NAD(P)-binding domain-containing protein (LOC100794855), Glycine max

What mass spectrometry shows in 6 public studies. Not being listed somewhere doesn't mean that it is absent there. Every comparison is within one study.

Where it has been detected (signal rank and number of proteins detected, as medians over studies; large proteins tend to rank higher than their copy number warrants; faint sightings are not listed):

leaf  #260 of 1900 (3 studies, 240 to 300)
root  #670 of 5500 (1 study)
tofu  #340 of 1300 (1 study)
leaf (Glycine max with Tetranychus urticae)  #280 of 840 (1 study)
miso (microbial community with Glycine max)  #430 of 1200 (1 study)
tempeh (microbial community with Glycine max)  #530 of 1100 (1 study)
radicle  #2100 of 3100 (1 study)